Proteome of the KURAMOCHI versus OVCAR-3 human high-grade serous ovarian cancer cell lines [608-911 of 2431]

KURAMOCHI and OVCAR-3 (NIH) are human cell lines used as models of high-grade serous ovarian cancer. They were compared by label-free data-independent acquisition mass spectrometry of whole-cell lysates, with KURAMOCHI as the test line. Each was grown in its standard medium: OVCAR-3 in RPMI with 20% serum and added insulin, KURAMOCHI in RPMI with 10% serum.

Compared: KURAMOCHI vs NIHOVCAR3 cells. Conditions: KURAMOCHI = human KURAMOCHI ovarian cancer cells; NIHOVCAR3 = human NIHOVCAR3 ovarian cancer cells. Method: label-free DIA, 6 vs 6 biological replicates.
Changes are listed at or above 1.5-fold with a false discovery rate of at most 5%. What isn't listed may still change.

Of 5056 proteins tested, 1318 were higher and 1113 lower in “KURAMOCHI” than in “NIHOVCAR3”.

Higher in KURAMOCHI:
Zinc finger protein 428 (ZNF428): 3.8x; GTPase NRas (NRAS/KRAS): 3.8x; Tenascin (TNC): 3.8x; Spartin (SPART): 3.8x; Tax1-binding protein 3 (TAX1BP3): 3.8x; DNA dC->dU-editing enzyme APOBEC-3C (APOBEC3C): 3.7x; Inosine triphosphate pyrophosphatase (ITPA): 3.7x; ADP-ribose glycohydrolase MACROD1 (MACROD1): 3.7x; PDZ and LIM domain protein 7 (PDLIM7): 3.7x; Major vault protein (MVP): 3.7x; Prolyl 4-hydroxylase subunit alpha-1 (P4HA1): 3.7x; DDB1- and CUL4-associated factor 8 (DCAF8): 3.7x; Alpha-N-acetylgalactosaminidase (NAGA): 3.7x; Palmdelphin (PALMD): 3.7x; Protein S100-A16 (S100A16): 3.7x; Ras-related protein Rab-2B (RAB2B): 3.7x; RING finger protein 214 (RNF214): 3.6x; Ceruloplasmin (CP): 3.6x; Endonuclease domain-containing 1 protein (ENDOD1): 3.6x; Four and a half LIM domains protein 1 (FHL1): 3.6x; Matrix-remodeling-associated protein 7 (MXRA7): 3.6x; Transcriptional coactivator YAP1 (YAP1): 3.6x; Golgi integral membrane protein 4 (GOLIM4): 3.6x; KH domain-containing RNA-binding protein QKI (QKI): 3.6x; BET1 homolog (BET1): 3.6x; RNA-binding protein RO60 (RO60): 3.6x; Chloride channel CLIC-like protein 1 (CLCC1): 3.5x.
Eukaryotic translation initiation factor 4 gamma 3 (EIF4G3): 3.5x; Maestro heat-like repeat-containing protein family member 1 (MROH1): 3.5x; Tapasin (TAPBP): 3.5x; Ras-related protein Rap-1A (RAP1A): 3.5x; Immortalization up-regulated protein (IMUP): 3.5x; Vasodilator-stimulated phosphoprotein (VASP): 3.5x; Multifunctional procollagen lysine hydroxylase and glycosyltransferase LH3 (PLOD3): 3.5x; Replication protein A 14 kDa subunit (RPA3): 3.5x; Tumor protein D53 (TPD52L1): 3.4x; Heterogeneous nuclear ribonucleoprotein U-like protein 1 (HNRNPUL1): 3.4x; Glutamine--fructose-6-phosphate aminotransferase [isomerizing] 1 (GFPT1): 3.4x; Probable proline--tRNA ligase, mitochondrial (PARS2): 3.4x; Laminin subunit gamma-1 (LAMC1): 3.4x; Hypoxia up-regulated protein 1 (HYOU1): 3.4x; Alpha-crystallin B chain (CRYAB): 3.4x; Hepatoma-derived growth factor (HDGF): 3.4x; dCTP pyrophosphatase 1 (DCTPP1): 3.4x; Cytochrome b-c1 complex subunit Rieske, mitochondrial (UQCRFS1): 3.4x; Arf-GAP with Rho-GAP domain, ANK repeat and PH domain-containing protein 1 (ARAP1): 3.4x; Procollagen galactosyltransferase 1 (COLGALT1): 3.4x; Myristoylated alanine-rich C-kinase substrate (MARCKS): 3.3x; TOM1-like protein 2 (TOM1L2): 3.3x; Cytoskeleton-associated protein 4 (CKAP4): 3.3x; Rabankyrin-5 (ANKFY1): 3.3x; Myosin-11 (MYH11): 3.3x; MAP7 domain-containing protein 1 (MAP7D1): 3.3x; E3 ubiquitin-protein ligase HECTD3 (HECTD3): 3.3x.
RNA-binding motif, single-stranded-interacting protein 1 (RBMS1): 3.3x; Ethylmalonyl-CoA decarboxylase (ECHDC1): 3.3x; Probable aminopeptidase NPEPL1 (NPEPL1): 3.3x; Dynamin-binding protein (DNMBP): 3.3x; FLYWCH family member 2 (FLYWCH2): 3.3x; Pyrroline-5-carboxylate reductase 3 (PYCR3): 3.3x; Persulfide dioxygenase ETHE1, mitochondrial (ETHE1): 3.3x; FERM, ARHGEF and pleckstrin domain-containing protein 1 (FARP1): 3.3x; Pyruvate carboxylase, mitochondrial (PC): 3.3x; SUZ RNA-binding domain-containing (SZRD1): 3.3x; Microtubule-actin cross-linking factor 1, isoforms 1/2/3/4/5 (MACF1): 3.3x; MICAL-like protein 1 (MICALL1): 3.3x; Signal transducer and activator of transcription 5B (STAT5B): 3.2x; Alanine--tRNA ligase, mitochondrial (AARS2): 3.2x; BPTF-associated chromatin complex component 1 (BACC1): 3.2x; Succinate--CoA ligase [ADP-forming] subunit beta, mitochondrial (SUCLA2): 3.2x; Allograft inflammatory factor 1-like (AIF1L): 3.2x; ADP-sugar pyrophosphatase (NUDT5): 3.2x; Delta(24)-sterol reductase (DHCR24): 3.2x; Lactadherin (MFGE8): 3.2x; Transmembrane protein 245 (TMEM245): 3.2x; Glutamine synthetase (GLUL): 3.2x; Acetyl-CoA acetyltransferase, mitochondrial (ACAT1): 3.2x; S-adenosylhomocysteine hydrolase-like protein 1 (AHCYL1/AHCYL2): 3.2x; Four and a half LIM domains protein 2 (FHL2): 3.2x; 14-3-3 protein epsilon (YWHAE): 3.2x; Tissue alpha-L-fucosidase (FUCA1): 3.2x.
Activated RNA polymerase II transcriptional coactivator p15 (SUB1): 3.2x; Actin-related protein 2/3 complex subunit 5 (ARPC5): 3.2x; F-actin-capping protein subunit alpha-2 (CAPZA2): 3.1x; Deoxynucleoside triphosphate triphosphohydrolase SAMHD1 (SAMHD1): 3.1x; Metalloendopeptidase OMA1, mitochondrial (OMA1): 3.1x; Electrogenic aspartate/glutamate antiporter SLC25A13, mitochondrial (SLC25A13): 3.1x; Galactose mutarotase (GALM): 3.1x; Alpha-soluble NSF attachment protein (NAPA): 3.1x; Oligoribonuclease, mitochondrial (REXO2): 3.1x; Translation initiation factor IF-2, mitochondrial (MTIF2): 3.1x; 45 kDa calcium-binding protein (SDF4): 3.1x; Serine/threonine-protein kinase 38-like (STK38L): 3.1x; Pleckstrin homology-like domain family B member 2 (PHLDB2): 3.1x; Neuroplastin (NPTN): 3.1x; Very long chain fatty acid elongase 1 (ELOVL1): 3.1x; Guanylate kinase (GUK1): 3.1x; Peflin (PEF1): 3.1x; Fascin (FSCN1): 3.1x; Dihydrolipoyl dehydrogenase, mitochondrial (DLD): 3.1x; Protein S100-A11 (S100A11): 3.1x; Peptidyl-prolyl cis-trans isomerase FKBP1A (FKBP1A): 3.1x; General transcription factor II-I (GTF2I): 3.1x; SPATS2-like protein (SPATS2L): 3.1x; DnaJ homolog subfamily C member 8 (DNAJC8): 3.1x; Cytochrome b-c1 complex subunit 6, mitochondrial (UQCRH): 3x; Cartilage-associated protein (CRTAP): 3x; [Pyruvate dehydrogenase [acetyl-transferring]]-phosphatase 1, mitochondrial (PDP1): 3x.
Extended synaptotagmin-2 (ESYT2): 3x; Protein-L-isoaspartate(D-aspartate) O-methyltransferase (PCMT1): 3x; PHD finger protein 23 (PHF23): 3x; Transmembrane protein 263 (TMEM263): 3x; Glypican-4 (GPC4): 3x; 7-dehydrocholesterol reductase (DHCR7): 3x; Thioredoxin domain-containing protein 5 (TXNDC5): 3x; SH3 domain-containing kinase-binding protein 1 (SH3KBP1): 3x; Myotrophin (MTPN): 3x; Thiol S-methyltransferase TMT1B (TMT1B): 3x; Putative hydrolase DDAH2 (DDAH2): 3x; Cytochrome c oxidase subunit 7A2-like, mitochondrial (COX7A2L): 3x; Plectin (PLEC): 3x; Pyruvate dehydrogenase phosphatase regulatory subunit, mitochondrial (PDPR): 3x; Protein LBH (LBH): 2.9x; Actin-binding protein WASF2 (WASF2): 2.9x; PDZ and LIM domain protein 5 (PDLIM5): 2.9x; Wolframin (WFS1): 2.9x; Ribosome maturation protein SBDS (SBDS): 2.9x; UPF0488 protein C8orf33 (C8orf33): 2.9x; Mitochondrial 2-oxoglutarate/malate carrier protein (SLC25A11): 2.9x; UMP-CMP kinase (CMPK1): 2.9x; Arf-GAP with SH3 domain, ANK repeat and PH domain-containing protein 1 (ASAP1): 2.9x; 5'-nucleotidase domain-containing protein 2 (NT5DC2): 2.9x; Centrosomal protein 43 (CEP43): 2.9x; Integrin alpha-3 (ITGA3): 2.9x; Proto-oncogene c-Rel (REL): 2.9x.
Thioredoxin domain-containing protein 12 (TXNDC12): 2.9x; Inactive tyrosine-protein kinase 7 (PTK7): 2.9x; Molybdopterin synthase catalytic subunit (MOCS2): 2.9x; Ubiquitin carboxyl-terminal hydrolase isozyme L3 (UCHL3): 2.9x; N(G),N(G)-dimethylarginine dimethylaminohydrolase 1 (DDAH1): 2.9x; Pyruvate dehydrogenase E1 component subunit beta, mitochondrial (PDHB): 2.9x; Reticulocalbin-2 (RCN2): 2.9x; Pre-B-cell leukemia transcription factor-interacting protein 1 (PBXIP1): 2.9x; Atypical kinase COQ8B, mitochondrial (COQ8B): 2.9x; Glyoxalase domain-containing protein 4 (GLOD4): 2.8x; Glutathione S-transferase 3, mitochondrial (MGST3): 2.8x; Procollagen-lysine,2-oxoglutarate 5-dioxygenase 1 (PLOD1): 2.8x; Diacylglycerol O-acyltransferase 1 (DGAT1): 2.8x; NAD-dependent protein deacylase sirtuin-5, mitochondrial (SIRT5): 2.8x; Translocon-associated protein subunit alpha (SSR1): 2.8x; Serine/threonine-protein phosphatase 5 (PPP5C): 2.8x; Guanine nucleotide-binding protein G(i) subunit alpha-1 (GNAI1): 2.8x.

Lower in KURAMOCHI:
Dol-P-Man:Man(5)GlcNAc(2)-PP-Dol alpha-1,3-mannosyltransferase (ALG3): 3.1x; 5'-3' exoribonuclease 2 (XRN2): 3.1x; Proteasome assembly chaperone 2 (PSMG2): 3.1x; Thioredoxin-related transmembrane protein 4 (TMX4): 3.1x; NADP-dependent malic enzyme (ME1): 3.1x; Beta-enolase (ENO3): 3x; CCR4-NOT transcription complex subunit 11 (CNOT11): 3x; Rho-related GTP-binding protein RhoF (RHOF): 3x; Protein ECT2 (ECT2): 3x; Lysine-specific demethylase 5C (KDM5C): 3x; DnaJ homolog subfamily B member 12 (DNAJB12): 3x; Tripartite motif-containing protein 29 (TRIM29): 3x; Chromosome-associated kinesin KIF4A (KIF4A): 3x; D-3-phosphoglycerate dehydrogenase (PHGDH): 3x.
Heat shock protein HSP 90-alpha (HSP90AA1): 3x; RNA-binding protein MEX3A (MEX3A): 3x; Inositol hexakisphosphate and diphosphoinositol-pentakisphosphate kinase 2 (PPIP5K2): 3x; ADP-dependent glucokinase (ADPGK): 3x; Septin-6 (SEPTIN6): 3x; Serine/threonine-protein phosphatase CPPED1 (CPPED1): 3x; Intron Large complex component GCFC2 (GCFC2): 3x; Serine/threonine-protein phosphatase 4 regulatory subunit 1 (PPP4R1): 3x; 5-taurinomethyluridine-[tRNA] synthase subunit GTPB3, mitochondrial (GTPBP3): 2.9x; Inorganic pyrophosphatase (PPA1): 2.9x; Glucose 1,6-bisphosphate synthase (PGM2L1): 2.9x; Transcription factor BTF3 (BTF3): 2.9x; Protein DPCD (DPCD): 2.9x; Phosphoribosyl pyrophosphate synthase-associated protein 1 (PRPSAP1): 2.9x.
Acidic fibroblast growth factor intracellular-binding protein (FIBP): 2.9x; E3 ubiquitin-protein ligase ARIH1 (ARIH1): 2.9x; mRNA-decapping enzyme 1A (DCP1A): 2.9x; Activator of 90 kDa heat shock protein ATPase homolog 1 (AHSA1): 2.9x; Protein FAM83D (FAM83D): 2.9x; RNA 3'-terminal phosphate cyclase-like protein (RCL1): 2.9x; Pleckstrin homology domain-containing family G member 2 (PLEKHG2): 2.9x; Coiled-coil domain-containing protein 6 (CCDC6): 2.9x; RAC-beta serine/threonine-protein kinase (AKT2): 2.9x; RNA-binding protein PNO1 (PNO1): 2.9x; WD repeat-containing protein 74 (WDR74): 2.9x; Acid ceramidase (ASAH1): 2.9x; Complement C3 (C3): 2.9x; Cytochrome c oxidase assembly factor 4 homolog, mitochondrial (COA4): 2.9x.
Eukaryotic translation initiation factor 4 gamma 2 (EIF4G2): 2.9x; Signal recognition particle 19 kDa protein (SRP19): 2.8x; Angiomotin-like protein 2 (AMOTL2): 2.8x; A-kinase anchor protein 10, mitochondrial (AKAP10): 2.8x; Reactive oxygen species modulator 1 (ROMO1): 2.8x; Endoribonuclease Dicer (DICER1): 2.8x; eEF1A lysine and N-terminal methyltransferase (METTL13): 2.8x; Ubiquitin carboxyl-terminal hydrolase 14 (USP14): 2.8x; Sequestosome-1 (SQSTM1): 2.8x; ADP-ribosylation factor-like protein 5A (ARL5A): 2.8x; SPARC (SPARC): 2.8x; DENN domain-containing protein 10 (DENND10): 2.8x; CKLF-like MARVEL transmembrane domain-containing protein 6 (CMTM6): 2.8x; Cyclin-H (CCNH): 2.8x.
Cytosolic iron-sulfur assembly component 2A (CIAO2A): 2.8x; Protein CIP2A (CIP2A): 2.8x; HIG1 domain family member 1A, mitochondrial (HIGD1A): 2.8x; Cytokine receptor-like factor 3 (CRLF3): 2.8x; 26S proteasome regulatory subunit 6B (PSMC4): 2.8x; Vacuolar fusion protein CCZ1 homolog B (CCZ1B/CCZ1): 2.8x; Asparagine--tRNA ligase, cytoplasmic (NARS1): 2.8x; ATP-dependent DNA/RNA helicase DHX36 (DHX36): 2.8x; Uridine-cytidine kinase-like 1 (UCKL1): 2.7x; Thymidine kinase, cytosolic (TK1): 2.7x; RRP12-like protein (RRP12): 2.7x; Disintegrin and metalloproteinase domain-containing protein 9 (ADAM9): 2.7x; Protein MAK16 homolog (MAK16): 2.7x; Neurofibromin (NF1): 2.7x.
Man(5)GlcNAc(2)-PP-dolichol translocation protein RFT1 (RFT1): 2.7x; Calcium uniporter protein, mitochondrial (MCU): 2.7x; Mediator of RNA polymerase II transcription subunit 27 (MED27): 2.7x; Phosphatidylinositol 3-kinase catalytic subunit type 3 (PIK3C3): 2.7x; Protein MAL2 (MAL2): 2.7x; Retinoid-inducible serine carboxypeptidase (SCPEP1): 2.7x; U3 small nucleolar RNA-associated protein 4 homolog (UTP4): 2.7x; Protein MIX23 (MIX23): 2.7x; Pseudouridylate synthase PUS7L (PUS7L): 2.7x; Cyclin-dependent kinase 9 (CDK9): 2.7x; Uridine-cytidine kinase 2 (UCK2): 2.7x; Myeloid-associated differentiation marker (MYADM): 2.7x; Polypyrimidine tract-binding protein 3 (PTBP3): 2.7x; Protein SDA1 homolog (SDAD1): 2.7x.
Trimethylguanosine synthase (TGS1): 2.7x; Glycogen synthase kinase-3 beta (GSK3B): 2.7x; Breakpoint cluster region protein (BCR): 2.7x; Cytoplasmic 60S subunit biogenesis factor ZNF622 (ZNF622): 2.7x; Oxaloacetate tautomerase FAHD1, mitochondrial (FAHD1): 2.7x; Serine palmitoyltransferase 2 (SPTLC2): 2.7x; Protein HTATIP2 (HTATIP2): 2.7x; Desmoglein-2 (DSG2): 2.7x; Ribosomal RNA small subunit methyltransferase NEP1 (EMG1): 2.6x; CWF19-like protein 1 (CWF19L1): 2.6x; WD repeat-containing protein 41 (WDR41): 2.6x; Choline transporter-like protein 2 (SLC44A2): 2.6x; Rap guanine nucleotide exchange factor 6 (RAPGEF6): 2.6x; Alpha-mannosidase 2 (MAN2A1): 2.6x.
DENN domain-containing protein 4C (DENND4C): 2.6x; U3 small nucleolar RNA-associated protein 15 homolog (UTP15): 2.6x; tRNA dimethylallyltransferase (TRIT1): 2.6x; 60S ribosome subunit biogenesis protein NIP7 homolog (NIP7): 2.6x; Interferon-induced protein with tetratricopeptide repeats 5 (IFIT5): 2.6x; Importin-7 (IPO7): 2.6x; Acyl-coenzyme A thioesterase MBLAC2 (MBLAC2): 2.6x; Transmembrane and coiled-coil domain protein 3 (TMCC3): 2.6x; Mediator of RNA polymerase II transcription subunit 29 (MED29): 2.6x; Complex I assembly factor TIMMDC1, mitochondrial (TIMMDC1): 2.6x; Threonylcarbamoyl-AMP synthase (YRDC): 2.6x; ATP-dependent RNA helicase DDX24 (DDX24): 2.6x; Stromal interaction molecule 1 (STIM1): 2.6x; SURP and G-patch domain-containing protein 1 (SUGP1): 2.6x.
Beta-1,4-galactosyltransferase 1 (B4GALT1): 2.6x; Microsomal glutathione S-transferase 1 (MGST1): 2.6x; Dynein axonemal heavy chain 8 (DNAH8): 2.5x; WW domain-binding protein 2 (WBP2): 2.5x; Pescadillo homolog (PES1): 2.5x; eIF5-mimic protein 2 (BZW1): 2.5x; ATP-binding cassette sub-family F member 3 (ABCF3): 2.5x; C2 domain-containing protein 5 (C2CD5): 2.5x; Sorting nexin-5 (SNX5): 2.5x; Pseudouridylate synthase RPUSD2 (RPUSD2): 2.5x; Hexokinase HKDC1 (HKDC1): 2.5x; Twinfilin-1 (TWF1): 2.5x; Deoxyuridine 5'-triphosphate nucleotidohydrolase, mitochondrial (DUT): 2.5x; LIM and cysteine-rich domains protein 1 (LMCD1): 2.5x.
60S ribosomal export protein NMD3 (NMD3): 2.5x; Ras-related protein Rab-12 (RAB12): 2.5x; Protein kish-A (TMEM167A): 2.5x; Spectrin beta chain, non-erythrocytic 2 (SPTBN2): 2.5x; Histone PARylation factor 1 (HPF1): 2.5x; Phospholipid-transporting ATPase IG (ATP11C): 2.5x; Lysine-specific demethylase 2A (KDM2A): 2.5x; N-acetylgalactosaminyltransferase 7 (GALNT7): 2.5x; Ribosomal RNA processing protein 1 homolog A (RRP1): 2.5x; N-acetylgalactosamine kinase (GALK2): 2.5x; Peroxisomal membrane protein PEX16 (PEX16): 2.5x; N-acylneuraminate cytidylyltransferase (CMAS): 2.5x; [F-actin]-monooxygenase MICAL2 (MICAL2): 2.5x; Coiled-coil and C2 domain-containing protein 1A (CC2D1A): 2.4x.
Gamma-aminobutyric acid receptor-associated protein-like 2 (GABARAPL2): 2.4x; Importin subunit alpha-3 (KPNA4): 2.4x; E1A-binding protein p400 (EP400): 2.4x; REST corepressor 1 (RCOR1): 2.4x; RNA cytidine acetyltransferase (NAT10): 2.4x; Charged multivesicular body protein 4c (CHMP4C): 2.4x; E3 ubiquitin-protein ligase UHRF2 (UHRF2): 2.4x; Protein cholesin (CHLSN): 2.4x; Cleavage stimulation factor subunit 2 (CSTF2): 2.4x; Pleckstrin homology domain-containing family F member 2 (PLEKHF2): 2.4x; Serine/threonine-protein kinase VRK1 (VRK1): 2.4x; EEF1A lysine methyltransferase 2 (EEF1AKMT2): 2.4x.